# Arabidopsis thaliana At3g46280 (Uncharacterized protein At3g46280)

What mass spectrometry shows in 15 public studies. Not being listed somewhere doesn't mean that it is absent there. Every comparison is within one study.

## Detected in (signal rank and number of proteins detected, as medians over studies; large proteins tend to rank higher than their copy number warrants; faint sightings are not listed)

- root — #2400 of 7100 (4 studies, 880 to 3600)
- whole plant — #1900 of 4300 (2 studies, 1800 to 2000)
- shoot — #3100 of 6100 (2 studies, 2900 to 3300)
- seedling — #3000 of 5800 (5 studies, 1300 to 3100)

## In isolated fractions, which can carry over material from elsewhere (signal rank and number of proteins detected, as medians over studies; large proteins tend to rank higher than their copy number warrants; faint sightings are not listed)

- root, plasma membrane — #260 of 4800 (1 study)
- cultured cells, clathrin-coated vesicles — #860 of 3400 (1 study)

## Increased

- seedlings of Arabidopsis thaliana Col-0 | gun1-101 clpc1 double mutant (20 days) vs wild type (11 days) | quantified only in gun1 clpc1 double (n=3)
- seedlings of Arabidopsis thaliana Col-0 | 150 mM NaCl for 2 days vs untreated, in Col-0 | 2.7x (n=3)
- whole Arabidopsis thaliana plants | var1-1 mutant vs wild type, under cold stress at 12 °C | quantified only in var1 cold (n=3)
- shoots of Arabidopsis thaliana seedlings | 48 h phosphate resupply vs continued phosphate starvation | 2.4x (n=4)
- Arabidopsis thaliana Col-0 plants | nitrogen starvation vs control with nitrogen | 1.7x (n=4)
- Arabidopsis thaliana plants | nitrogen starvation vs control with nitrogen, in atg7 knockout | 2.7x (n=4)
- Arabidopsis thaliana plants | nitrogen starvation vs control with nitrogen, in atg8 nine-gene mutant | 2.3x (n=4)

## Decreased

- Arabidopsis thaliana plants | carbon starvation vs control with carbon, in atg5 knockout | 2.1x (n=4)
- Arabidopsis thaliana plants | carbon starvation vs control with carbon, in atg7 knockout | 2.5x (n=4)
- Arabidopsis thaliana plants | carbon starvation vs control with carbon, in atg8 nine-gene mutant | 2.2x (n=4)